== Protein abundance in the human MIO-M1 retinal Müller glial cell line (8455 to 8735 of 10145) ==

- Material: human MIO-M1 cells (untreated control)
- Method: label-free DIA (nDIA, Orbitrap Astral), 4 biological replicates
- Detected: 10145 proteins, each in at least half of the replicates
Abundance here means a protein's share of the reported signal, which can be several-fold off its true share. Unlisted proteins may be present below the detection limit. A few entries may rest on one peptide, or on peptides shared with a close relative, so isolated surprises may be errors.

RGL3 (Ral guanine nucleotide dissociation stimulator-like 3) [Q3MIN7]: 3.1 ppm; TICAM2 (TIR domain-containing adapter molecule 2) [Q86XR7]: 3.1 ppm; CFAP43 (Cilia- and flagella-associated protein 43) [Q8NDM7]: 3.1 ppm; NEDD9 (Enhancer of filamentation 1) [Q14511]: 3.1 ppm; SLC4A8 (Electroneutral sodium bicarbonate exchanger 1) [Q2Y0W8]: 3.1 ppm; CEND1 (Cell cycle exit and neuronal differentiation protein 1) [Q8N111]: 3.1 ppm; IDS (Iduronate 2-sulfatase) [P22304]: 3.1 ppm; FRAS1 (Extracellular matrix organizing protein FRAS1) [Q86XX4]: 3.1 ppm; EDEM2 (ER degradation-enhancing alpha-mannosidase-like protein 2) [Q9BV94]: 3.1 ppm; OAS2 (2'-5'-oligoadenylate synthase 2) [P29728]: 3 ppm; ENTPD4 (Ectonucleoside triphosphate diphosphohydrolase 4) [Q9Y227]: 3 ppm; CREB3L2 (Cyclic AMP-responsive element-binding protein 3-like protein 2) [Q70SY1]: 3 ppm.
CEBPZOS (Protein CEBPZOS) [A8MTT3]: 3 ppm; ZDHHC8 (Palmitoyltransferase ZDHHC8) [Q9ULC8]: 3 ppm; FZR1 (Fizzy-related protein homolog) [Q9UM11]: 3 ppm; KLHL36 (Kelch-like protein 36) [Q8N4N3]: 3 ppm; YOD1 (Ubiquitin thioesterase OTU1) [Q5VVQ6]: 3 ppm; ARHGAP19 (Rho GTPase-activating protein 19) [Q14CB8]: 3 ppm; ARL10 (ADP-ribosylation factor-like protein 10) [Q8N8L6]: 3 ppm; PMAIP1 (Phorbol-12-myristate-13-acetate-induced protein 1) [Q13794]: 3 ppm; FRS2 (Fibroblast growth factor receptor substrate 2) [Q8WU20]: 3 ppm; PBX3 (Pre-B-cell leukemia transcription factor 3) [P40426]: 3 ppm; TRAF7 (E3 ubiquitin-protein ligase TRAF7) [Q6Q0C0]: 3 ppm; NR2F1 (COUP transcription factor 1) [P10589]: 3 ppm.
KLHL12 (Kelch-like protein 12) [Q53G59]: 3 ppm; CNTN1 (Contactin-1) [Q12860]: 3 ppm; NAV3 (Neuron navigator 3) [Q8IVL0]: 3 ppm; MAF1 (Repressor of RNA polymerase III transcription MAF1 homolog) [Q9H063]: 3 ppm; AEBP2 (Zinc finger protein AEBP2) [Q6ZN18]: 3 ppm; TRIM46 (Tripartite motif-containing protein 46) [Q7Z4K8]: 3 ppm; EZH1 (Histone-lysine N-methyltransferase EZH1) [Q92800]: 3 ppm; SPRYD3 (SPRY domain-containing protein 3) [Q8NCJ5]: 3 ppm; ZRANB1 (Ubiquitin thioesterase ZRANB1) [Q9UGI0]: 3 ppm; PLEKHH3 (Pleckstrin homology domain-containing family H member 3) [Q7Z736]: 3 ppm; SCNM1 (Sodium channel modifier 1) [Q9BWG6]: 3 ppm; RGMA (Repulsive guidance molecule A) [Q96B86]: 3 ppm.
TFPI (Tissue factor pathway inhibitor) [P10646]: 3 ppm; GUCY1B1 (Guanylate cyclase soluble subunit beta-1) [Q02153]: 3 ppm; FKBPL (FK506-binding protein-like) [Q9UIM3]: 3 ppm; BRPF3 (Bromodomain and PHD finger-containing protein 3) [Q9ULD4]: 3 ppm; ERCC8 (DNA excision repair protein ERCC-8) [Q13216]: 3 ppm; MTMR4 (Phosphatidylinositol-3,5-bisphosphate 3-phosphatase MTMR4) [Q9NYA4]: 3 ppm; ADAMTS1 (A disintegrin and metalloproteinase with thrombospondin motifs 1) [Q9UHI8]: 3 ppm; GNAZ (Guanine nucleotide-binding protein G(z) subunit alpha) [P19086]: 3 ppm; SLC6A15 (Sodium-dependent neutral amino acid transporter B(0)AT2) [Q9H2J7]: 3 ppm; RPUSD1 (RNA pseudouridylate synthase domain-containing protein 1) [Q9UJJ7]: 3 ppm; ASPA (Aspartoacylase) [P45381]: 3 ppm; SLC10A7 (Sodium/bile acid cotransporter 7) [Q0GE19]: 3 ppm.
NBDY (Negative regulator of P-body association) [A0A0U1RRE5]: 3 ppm; KLHDC3 (Kelch domain-containing protein 3) [Q9BQ90]: 3 ppm; ANKRD39 (Ankyrin repeat domain-containing protein 39) [Q53RE8]: 3 ppm; EEF1AKMT1 (EEF1A lysine methyltransferase 1) [Q8WVE0]: 3 ppm; JOSD1 (Josephin-1) [Q15040]: 3 ppm; BCORL1 (BCL-6 corepressor-like protein 1) [Q5H9F3]: 3 ppm; SENP7 (Sentrin-specific protease 7) [Q9BQF6]: 3 ppm; LYRM2 (LYR motif-containing protein 2) [Q9NU23]: 3 ppm; PUSL1 (tRNA pseudouridine synthase-like 1) [Q8N0Z8]: 3 ppm; CINP (Cyclin-dependent kinase 2-interacting protein) [Q9BW66]: 3 ppm; TCEAL9 (Transcription elongation factor A protein-like 9) [Q9UHQ7]: 3 ppm; DNAL4 (Dynein axonemal light chain 4) [O96015]: 3 ppm.
ELK1 (ETS domain-containing protein Elk-1) [P19419]: 2.9 ppm; TGIF1 (Homeobox protein TGIF1) [Q15583]: 2.9 ppm; AR (Androgen receptor) [P10275]: 2.9 ppm; WDR83 (WD repeat domain-containing protein 83) [Q9BRX9]: 2.9 ppm; LIPE (Hormone-sensitive lipase) [Q05469]: 2.9 ppm; SEMA3A (Semaphorin-3A) [Q14563]: 2.9 ppm; TTC33 (Tetratricopeptide repeat protein 33) [Q6PID6]: 2.9 ppm; F13A1 (Coagulation factor XIII A chain) [P00488]: 2.9 ppm; DNAJC30 (DnaJ homolog subfamily C member 30, mitochondrial) [Q96LL9]: 2.9 ppm; DLG3 (Disks large homolog 3) [Q92796]: 2.9 ppm; GAL3ST4 (Galactose-3-O-sulfotransferase 4) [Q96RP7]: 2.9 ppm; CBX6 (Chromobox protein homolog 6) [O95503]: 2.9 ppm.
UNC13A (Protein unc-13 homolog A) [Q9UPW8]: 2.9 ppm; FOXM1 (Forkhead box protein M1) [Q08050]: 2.9 ppm; GINM1 (Glycoprotein integral membrane protein 1) [Q9NU53]: 2.9 ppm; CCDC61 (Centrosomal protein CCDC61) [Q9Y6R9]: 2.9 ppm; BOK (Bcl-2-related ovarian killer protein) [Q9UMX3]: 2.9 ppm; SLCO4A1 (Solute carrier organic anion transporter family member 4A1) [Q96BD0]: 2.9 ppm; MVB12B (Multivesicular body subunit 12B) [Q9H7P6]: 2.9 ppm; APBA3 (Amyloid-beta A4 precursor protein-binding family A member 3) [O96018]: 2.9 ppm; ADAMTSL1 (ADAMTS-like protein 1) [Q8N6G6]: 2.9 ppm; CENATAC (Centrosomal AT-AC splicing factor) [Q86UT8]: 2.9 ppm; REL (Proto-oncogene c-Rel) [Q04864]: 2.9 ppm; NDST2 (Bifunctional heparan sulfate N-deacetylase/N-sulfotransferase 2) [P52849]: 2.9 ppm.
STX2 (Syntaxin-2) [P32856]: 2.9 ppm; TMEM39A (Transmembrane protein 39A) [Q9NV64]: 2.9 ppm; SHB (SH2 domain-containing adapter protein B) [Q15464]: 2.9 ppm; SEMA7A (Semaphorin-7A) [O75326]: 2.9 ppm; CDKN1B (Cyclin-dependent kinase inhibitor 1B) [P46527]: 2.9 ppm; ZCCHC2 (Zinc finger CCHC domain-containing protein 2) [Q9C0B9]: 2.9 ppm; TIAM1 (Rho guanine nucleotide exchange factor TIAM1) [Q13009]: 2.9 ppm; SESN1 (Sestrin-1) [Q9Y6P5]: 2.9 ppm; SEMA3B (Semaphorin-3B) [Q13214]: 2.9 ppm; CASD1 (N-acetylneuraminate (7)9-O-acetyltransferase) [Q96PB1]: 2.9 ppm; DNAJB5 (DnaJ homolog subfamily B member 5) [O75953]: 2.9 ppm; DAPK2 (Death-associated protein kinase 2) [Q9UIK4]: 2.9 ppm.
BAZ2B (Bromodomain adjacent to zinc finger domain protein 2B) [Q9UIF8]: 2.9 ppm; CEP57 (Centrosomal protein of 57 kDa) [Q86XR8]: 2.9 ppm; TPGS1 (Tubulin polyglutamylase complex subunit 1) [Q6ZTW0]: 2.9 ppm; FRY (Protein furry homolog) [Q5TBA9]: 2.9 ppm; TBC1D14 (TBC1 domain family member 14) [Q9P2M4]: 2.9 ppm; FGFR3 (Fibroblast growth factor receptor 3) [P22607]: 2.9 ppm; NCOA1 (Nuclear receptor coactivator 1) [Q15788]: 2.9 ppm; PTOV1 (Prostate tumor-overexpressed gene 1 protein) [Q86YD1]: 2.9 ppm; HPD (4-hydroxyphenylpyruvate dioxygenase) [P32754]: 2.9 ppm; FNIP1 (Folliculin-interacting protein 1) [Q8TF40]: 2.9 ppm; PPTC7 (Protein phosphatase PTC7 homolog) [Q8NI37]: 2.9 ppm; B9D1 (B9 domain-containing protein 1) [Q9UPM9]: 2.9 ppm.
ZFP1 (Zinc finger protein 1 homolog) [Q6P2D0]: 2.9 ppm; MAP3K11 (Mitogen-activated protein kinase kinase kinase 11) [Q16584]: 2.9 ppm; ZHX1-C8orf76 (Zinc fingers and homeoboxes protein 1, isoform 2) [Q96EF9]: 2.9 ppm; NIPA1 (Magnesium transporter NIPA1) [Q7RTP0]: 2.9 ppm; WHR1 (Winged helix repair factor 1) [P49842]: 2.9 ppm; RCBTB1 (RCC1 and BTB domain-containing protein 1) [Q8NDN9]: 2.9 ppm; RALGDS (Ral guanine nucleotide dissociation stimulator) [Q12967]: 2.9 ppm; MAPKAPK5 (MAP kinase-activated protein kinase 5) [Q8IW41]: 2.9 ppm; LRP12 (Low-density lipoprotein receptor-related protein 12) [Q9Y561]: 2.9 ppm; KCTD17 (BTB/POZ domain-containing protein KCTD17) [Q8N5Z5]: 2.9 ppm; CHD6 (Chromodomain-helicase-DNA-binding protein 6) [Q8TD26]: 2.9 ppm; CPE (Carboxypeptidase E) [P16870]: 2.9 ppm.
PGAP6 (Post-GPI attachment to proteins factor 6) [Q9HCN3]: 2.8 ppm; TCEAL7 (Transcription elongation factor A protein-like 7) [Q9BRU2]: 2.8 ppm; PLAAT3 (Phospholipase A and acyltransferase 3) [P53816]: 2.8 ppm; CLK1 (Dual specificity protein kinase CLK1) [P49759]: 2.8 ppm; ZNF277 (Zinc finger protein 277) [Q9NRM2]: 2.8 ppm; DEF8 (Differentially expressed in FDCP 8 homolog) [Q6ZN54]: 2.8 ppm; MBOAT1 (Membrane-bound glycerophospholipid O-acyltransferase 1) [Q6ZNC8]: 2.8 ppm; FAN1 (Fanconi-associated nuclease 1) [Q9Y2M0]: 2.8 ppm; RFXAP (Regulatory factor X-associated protein) [O00287]: 2.8 ppm; PHF12 (PHD finger protein 12) [Q96QT6]: 2.8 ppm; TFEB (Transcription factor EB) [P19484]: 2.8 ppm; ZZZ3 (ZZ-type zinc finger-containing protein 3) [Q8IYH5]: 2.8 ppm.
METTL15P1 (Putative methyltransferase-like protein 15P1) [P0C7V9]: 2.8 ppm; BMP1 (Bone morphogenetic protein 1) [P13497]: 2.8 ppm; KLHL25 (Kelch-like protein 25) [Q9H0H3]: 2.8 ppm; FUT4 (Alpha-(1,3)-fucosyltransferase 4) [P22083]: 2.8 ppm; CAMK2B (Calcium/calmodulin-dependent protein kinase type II subunit beta) [Q13554]: 2.8 ppm; CYB561A3 (Lysosomal membrane ascorbate-dependent ferrireductase CYB561A3) [Q8NBI2]: 2.8 ppm; KDM5B (Lysine-specific demethylase 5B) [Q9UGL1]: 2.8 ppm; ZNF507 (Zinc finger protein 507) [Q8TCN5]: 2.8 ppm; ABITRAM (Protein Abitram) [Q9NX38]: 2.8 ppm; ATP7B (Copper-transporting ATPase 2) [P35670]: 2.8 ppm; BCDIN3D (RNA 5'-monophosphate methyltransferase) [Q7Z5W3]: 2.8 ppm; C1orf174 (UPF0688 protein C1orf174) [Q8IYL3]: 2.8 ppm.
ERC2 (ERC protein 2) [O15083]: 2.8 ppm; FMNL1 (Formin-like protein 1) [O95466]: 2.8 ppm; CLEC11A (C-type lectin domain family 11 member A) [Q9Y240]: 2.8 ppm; KCTD11 (BTB/POZ domain-containing protein KCTD11) [Q693B1]: 2.8 ppm; CRPPA (D-ribitol-5-phosphate cytidylyltransferase) [A4D126]: 2.8 ppm; JADE3 (Protein Jade-3) [Q92613]: 2.8 ppm; PREX1 (Phosphatidylinositol 3,4,5-trisphosphate-dependent Rac exchanger 1 protein) [Q8TCU6]: 2.8 ppm; VLDLR (Very low-density lipoprotein receptor) [P98155]: 2.8 ppm; FGF1 (Fibroblast growth factor 1) [P05230]: 2.8 ppm; FBXL2 (F-box/LRR-repeat protein 2) [Q9UKC9]: 2.8 ppm; TAFAZZIN (Tafazzin) [Q16635]: 2.8 ppm; CIBAR1 (CBY1-interacting BAR domain-containing protein 1) [A1XBS5]: 2.8 ppm.
HASPIN (Serine/threonine-protein kinase haspin) [Q8TF76]: 2.8 ppm; IQCJ-SCHIP1 (IQCJ-SCHIP1 readthrough transcript protein) [B3KU38]: 2.8 ppm; TDG (G/T mismatch-specific thymine DNA glycosylase) [Q13569]: 2.8 ppm; IGF2 (Insulin-like growth factor 2) [P01344]: 2.8 ppm; ADAT2 (tRNA-specific adenosine deaminase 2) [Q7Z6V5]: 2.8 ppm; FEM1C (Protein fem-1 homolog C) [Q96JP0]: 2.8 ppm; SLC30A4 (Probable proton-coupled zinc antiporter SLC30A4) [O14863]: 2.8 ppm; HSP90AA4P (Putative heat shock protein HSP 90-alpha A4) [Q58FG1]: 2.8 ppm; ARHGAP42 (Rho GTPase-activating protein 42) [A6NI28]: 2.8 ppm; CEP83 (Centrosomal protein of 83 kDa) [Q9Y592]: 2.8 ppm; CHST12 (Carbohydrate sulfotransferase 12) [Q9NRB3]: 2.8 ppm; BNIP3L (BCL2/adenovirus E1B 19 kDa protein-interacting protein 3-like) [O60238]: 2.8 ppm.
METAP1D (Methionine aminopeptidase 1D, mitochondrial) [Q6UB28]: 2.8 ppm; MIGA2 (Mitoguardin 2) [Q7L4E1]: 2.8 ppm; CSF1 (Macrophage colony-stimulating factor 1) [P09603]: 2.8 ppm; SETD9 (SET domain-containing protein 9) [Q8NE22]: 2.8 ppm; FGGY (FGGY carbohydrate kinase domain-containing protein) [Q96C11]: 2.8 ppm; RNPEPL1 (Aminopeptidase RNPEPL1) [Q9HAU8]: 2.8 ppm; CST7 (Cystatin-F) [O76096]: 2.7 ppm; POLI (DNA polymerase iota) [Q9UNA4]: 2.7 ppm; SHROOM4 (Protein Shroom4) [Q9ULL8]: 2.7 ppm; CSPP1 (Centrosome and spindle pole-associated protein 1) [Q1MSJ5]: 2.7 ppm; ANO8 (Anoctamin-8) [Q9HCE9]: 2.7 ppm; TCF4 (Transcription factor 4) [P15884]: 2.7 ppm.
PIGA (Phosphatidylinositol N-acetylglucosaminyltransferase subunit A) [P37287]: 2.7 ppm; SCARA3 (Scavenger receptor class A member 3) [Q6AZY7]: 2.7 ppm; TNFAIP1 (BTB/POZ domain-containing adapter for CUL3-mediated RhoA degradation protein 2) [Q13829]: 2.7 ppm; ZNF654 (Zinc finger protein 654) [Q8IZM8]: 2.7 ppm; TUFT1 (Tuftelin) [Q9NNX1]: 2.7 ppm; ULBP1 (UL16-binding protein 1) [Q9BZM6]: 2.7 ppm; FAM229B (Protein FAM229B) [Q4G0N7]: 2.7 ppm; ENOX2 (Ecto-NOX disulfide-thiol exchanger 2) [Q16206]: 2.7 ppm; TEPSIN (AP-4 complex accessory subunit Tepsin) [Q96N21]: 2.7 ppm; MGAM2 (Probable maltase-glucoamylase 2) [Q2M2H8]: 2.7 ppm; AZI2 (5-azacytidine-induced protein 2) [Q9H6S1]: 2.7 ppm; MLX (Max-like protein X) [Q9UH92]: 2.7 ppm.
CMC4 (Cx9C motif-containing protein 4) [P56277]: 2.7 ppm; KCTD18 (BTB/POZ domain-containing protein KCTD18) [Q6PI47]: 2.7 ppm; NXT2 (NTF2-related export protein 2) [Q9NPJ8]: 2.7 ppm; ZNF724 (Zinc finger protein 724) [A8MTY0]: 2.7 ppm; NOCT (Nocturnin) [Q9UK39]: 2.7 ppm; TRAPPC14 (Trafficking protein particle complex subunit 14) [Q8WVR3]: 2.7 ppm; FIZ1 (Flt3-interacting zinc finger protein 1) [Q96SL8]: 2.7 ppm; HERPUD2 (Homocysteine-responsive endoplasmic reticulum-resident ubiquitin-like domain member 2 protein) [Q9BSE4]: 2.7 ppm; EDEM1 (ER degradation-enhancing alpha-mannosidase-like protein 1) [Q92611]: 2.7 ppm; PPL (Periplakin) [O60437]: 2.7 ppm; IL13RA1 (Interleukin-13 receptor subunit alpha-1) [P78552]: 2.7 ppm; C15orf39 (Uncharacterized protein C15orf39) [Q6ZRI6]: 2.7 ppm.
FAM180A (Protein FAM180A) [Q6UWF9]: 2.7 ppm; SRSF8 (Serine/arginine-rich splicing factor 8) [Q9BRL6]: 2.7 ppm; DMPK (Myotonin-protein kinase) [Q09013]: 2.7 ppm; ITGA10 (Integrin alpha-10) [O75578]: 2.7 ppm; EVA1B (Protein eva-1 homolog B) [Q9NVM1]: 2.7 ppm; ADGRG6 (Adhesion G-protein coupled receptor G6) [Q86SQ4]: 2.7 ppm; IL4I1 (L-amino-acid oxidase) [Q96RQ9]: 2.7 ppm; CHFR (E3 ubiquitin-protein ligase CHFR) [Q96EP1]: 2.7 ppm; TRIM62 (E3 ubiquitin-protein ligase TRIM62) [Q9BVG3]: 2.7 ppm; SSX2IP (Afadin- and alpha-actinin-binding protein) [Q9Y2D8]: 2.7 ppm; ZNF276 (Zinc finger protein 276) [Q8N554]: 2.7 ppm; GAB2 (GRB2-associated-binding protein 2) [Q9UQC2]: 2.7 ppm.
HIVEP3 (Transcription factor HIVEP3) [Q5T1R4]: 2.7 ppm; ULK2 (Serine/threonine-protein kinase ULK2) [Q8IYT8]: 2.7 ppm; TVP23B (Golgi apparatus membrane protein TVP23 homolog B) [Q9NYZ1]: 2.7 ppm; TRDMT1 (tRNA (cytosine(38)-C(5))-methyltransferase) [O14717]: 2.7 ppm; KLHL26 (Kelch-like protein 26) [Q53HC5]: 2.7 ppm; B4GALT5 (Beta-1,4-galactosyltransferase 5) [O43286]: 2.7 ppm; SLC35A1 (CMP-sialic acid transporter) [P78382]: 2.7 ppm; LYSMD3 (LysM and putative peptidoglycan-binding domain-containing protein 3) [Q7Z3D4]: 2.7 ppm; NIN (Ninein) [Q8N4C6]: 2.7 ppm; PCDHB15 (Protocadherin beta-15) [Q9Y5E8]: 2.7 ppm; TEAD4 (Transcriptional enhancer factor TEF-3) [Q15561]: 2.7 ppm; SOS2 (Son of sevenless homolog 2) [Q07890]: 2.7 ppm.
CLCN4 (H(+)/Cl(-) exchange transporter 4) [P51793]: 2.7 ppm; USP54 (Ubiquitin carboxyl-terminal hydrolase 54) [Q70EL1]: 2.7 ppm; MTRFR (Mitochondrial translation release factor in rescue) [Q9H3J6]: 2.7 ppm; ZKSCAN8 (Zinc finger protein with KRAB and SCAN domains 8) [Q15776]: 2.7 ppm; DCHS1 (Protocadherin-16) [Q96JQ0]: 2.7 ppm; COLEC12 (Collectin-12) [Q5KU26]: 2.7 ppm; RNF26 (E3 ubiquitin-protein ligase RNF26) [Q9BY78]: 2.7 ppm; CENPP (Centromere protein P) [Q6IPU0]: 2.7 ppm; DLX1 (Homeobox protein DLX-1) [P56177]: 2.7 ppm; ZSCAN26 (Zinc finger and SCAN domain-containing protein 26) [Q16670]: 2.7 ppm; DMWD (Dystrophia myotonica WD repeat-containing protein) [Q09019]: 2.6 ppm; IRX5 (Iroquois-class homeodomain protein IRX-5) [P78411]: 2.6 ppm.
GJC1 (Gap junction gamma-1 protein) [P36383]: 2.6 ppm; MTRF1 (Peptide chain release factor 1, mitochondrial) [O75570]: 2.6 ppm; YJU2B (Probable splicing factor YJU2B) [P13994]: 2.6 ppm; STARD4 (StAR-related lipid transfer protein 4) [Q96DR4]: 2.6 ppm; HECW1 (E3 ubiquitin-protein ligase HECW1) [Q76N89]: 2.6 ppm; TOR4A (Torsin-4A) [Q9NXH8]: 2.6 ppm; ATP6V1C2 (V-type proton ATPase subunit C 2) [Q8NEY4]: 2.6 ppm; CENPO (Centromere protein O) [Q9BU64]: 2.6 ppm; TMCC2 (Transmembrane and coiled-coil domains protein 2) [O75069]: 2.6 ppm; MARK4 (MAP/microtubule affinity-regulating kinase 4) [Q96L34]: 2.6 ppm; SREBF1 (Sterol regulatory element-binding protein 1) [P36956]: 2.6 ppm; NINJ1 (Ninjurin-1) [Q92982]: 2.6 ppm.
UNC5C (Netrin receptor UNC5C) [O95185]: 2.6 ppm; LRP11 (Low-density lipoprotein receptor-related protein 11) [Q86VZ4]: 2.6 ppm; SIMC1 (SUMO-interacting motif-containing protein 1) [Q8NDZ2]: 2.6 ppm; F2R (Proteinase-activated receptor 1) [P25116]: 2.6 ppm; ADGRL2 (Adhesion G protein-coupled receptor L2) [O95490]: 2.6 ppm; ACP5 (Tartrate-resistant acid phosphatase type 5) [P13686]: 2.6 ppm; LRP4 (Low-density lipoprotein receptor-related protein 4) [O75096]: 2.6 ppm; FOXO3 (Forkhead box protein O3) [O43524]: 2.6 ppm; HBP1 (HMG box-containing protein 1) [O60381]: 2.6 ppm; PPP1R12B (Protein phosphatase 1 regulatory subunit 12B) [O60237]: 2.6 ppm; STK33 (Serine/threonine-protein kinase 33) [Q9BYT3]: 2.6 ppm; PMS2P11 (Putative postmeiotic segregation increased 2-like protein 11) [Q13670]: 2.6 ppm.
LIMK2 (LIM domain kinase 2) [P53671]: 2.6 ppm; UPF3A (Regulator of nonsense transcripts 3A) [Q9H1J1]: 2.6 ppm; FANCL (E3 ubiquitin-protein ligase FANCL) [Q9NW38]: 2.6 ppm; IRX2 (Iroquois-class homeodomain protein IRX-2) [Q9BZI1]: 2.6 ppm; THEMIS2 (Protein THEMIS2) [Q5TEJ8]: 2.6 ppm; SVBP (Small vasohibin-binding protein) [Q8N300]: 2.6 ppm; ALG14 (UDP-N-acetylglucosamine transferase subunit ALG14) [Q96F25]: 2.6 ppm; INPP5E (Phosphatidylinositol polyphosphate 5-phosphatase type IV) [Q9NRR6]: 2.6 ppm; MMP15 (Matrix metalloproteinase-15) [P51511]: 2.6 ppm; ODF2L (Protein BCAP) [Q9ULJ1]: 2.6 ppm; GALNT11 (Polypeptide N-acetylgalactosaminyltransferase 11) [Q8NCW6]: 2.6 ppm; SLC29A3 (Equilibrative nucleoside transporter 3) [Q9BZD2]: 2.6 ppm.
MCM8 (DNA helicase MCM8) [Q9UJA3]: 2.6 ppm; ZNF597 (Zinc finger protein 597) [Q96LX8]: 2.6 ppm; RAVER2 (Ribonucleoprotein PTB-binding 2) [Q9HCJ3]: 2.6 ppm; MECOM (Histone-lysine N-methyltransferase MECOM) [Q03112]: 2.6 ppm; EEIG2 (EEIG family member 2) [Q5T8I3]: 2.6 ppm.